Coenzyme Q-binding protein COQ10 START domain-containing protein (BP1443) in Bordetella pertussis [Q7VYA7]

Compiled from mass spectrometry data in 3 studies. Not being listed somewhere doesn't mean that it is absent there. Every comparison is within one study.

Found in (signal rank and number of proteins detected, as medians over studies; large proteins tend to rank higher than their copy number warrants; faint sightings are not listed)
- cultured cells; #960 of 1900 (2 studies, 850 to 1100)

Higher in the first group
- iron-depleted vs iron-replete medium, wild type, in Bordetella pertussis Tohama I cultured in Steiner-Scholte medium: quantified only in WT iron-depleted (n=4)

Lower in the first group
- hfq deletion vs wild type, both in iron-depleted medium, in Bordetella pertussis Tohama I cultured in Steiner-Scholte medium: quantified only in WT iron-depleted (n=4)